## USP39 protein (USP39) in Bos taurus

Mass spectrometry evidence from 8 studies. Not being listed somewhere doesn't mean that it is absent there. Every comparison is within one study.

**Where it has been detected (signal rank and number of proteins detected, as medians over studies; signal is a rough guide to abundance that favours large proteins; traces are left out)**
submandibular gland: #1100 of 3100 (1 study)
myoblasts: #1700 of 4800 (1 study)
blastocyst: #1300 of 2000 (1 study)
arcuate nucleus: #2200 of 4300 (1 study)
granulosa cells: #2200 of 4100 (1 study)
rumen epithelium: #2000 of 3000 (1 study)
anterior pituitary: #2500 of 3800 (1 study)
testis: #2700 of 4400 (1 study)